Acireductone dioxygenase (mtnD) in Pseudomonas aeruginosa [Q9I341]

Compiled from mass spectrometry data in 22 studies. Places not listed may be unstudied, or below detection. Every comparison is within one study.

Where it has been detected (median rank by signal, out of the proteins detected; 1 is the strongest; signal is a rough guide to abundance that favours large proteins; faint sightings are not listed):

  cultured cells [no. 930 of 2600 (18 studies, middle half 760 to 1100)]
  pellicle biofilm [no. 990 of 1800 (1 study)]
  cultured cells (Pseudomonas aeruginosa with Pseudomonas phage WCHPA-P1) [no. 1400 of 3400 (1 study)]
  cultured cells (Pseudomonas aeruginosa with Pseudomonas phage phiKZ) [no. 1400 of 3000 (2 studies, 980 to 1800)]
  intracellular in epithelial cells (Pseudomonas aeruginosa with Homo sapiens) [no. 2000 of 4200 (1 study)]

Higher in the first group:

  oxaborole-resistant mutant 5 vs wild type, in Pseudomonas aeruginosa cultured in LB medium to early stationary phase: 2× (n=4)
  oxaborole-resistant mutant 7 vs wild type, in Pseudomonas aeruginosa cultured in LB medium to early stationary phase: 1.9× (n=4)

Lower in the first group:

  SsoPox W263I lactonase vs inactive SsoPox 5A8, in Pseudomonas aeruginosa PA14 cultures: 14× (n=4)
  GcL lactonase vs inactive SsoPox 5A8, in Pseudomonas aeruginosa PA14 cultures: 5.1× (n=4)
  SsoPox W263I plus GcL lactonases vs inactive SsoPox 5A8, in Pseudomonas aeruginosa PA14 cultures: 16× (n=4)
  carbenicillin (4 h) vs untreated 4 h control, in Pseudomonas aeruginosa clinical isolate LESB58 grown in cation-adjusted Mueller-Hinton broth: 1.7× (n=4)